# fimH (Type 1 fimbrin D-mannose specific adhesin) in Escherichia coli

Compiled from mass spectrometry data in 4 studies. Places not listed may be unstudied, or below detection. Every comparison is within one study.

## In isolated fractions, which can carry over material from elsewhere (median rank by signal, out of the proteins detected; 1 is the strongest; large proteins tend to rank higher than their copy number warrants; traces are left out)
  cultured cells, extracellular vesicles  #130 of 660 (2 studies, 120 to 150)

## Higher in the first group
  tolC ybjP double deletion vs wild type, exponential phase — Escherichia coli BW25113 cells grown in Mueller Hinton broth, exponential phase — quantified only in ΔtolC ΔybjP exponential (n=3)
  tolC ybjP double deletion vs wild type, stationary phase — Escherichia coli BW25113 cells grown in Mueller Hinton broth, stationary phase — 15x (n=3)

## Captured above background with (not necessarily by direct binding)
  DXPS-ABP 1 adduct pull-down vs biotin control — pull-downs from Escherichia coli MG1655 lysate with immobilized DXPS-ABP 1 adducts — 2.4x (n=3, technical repeats)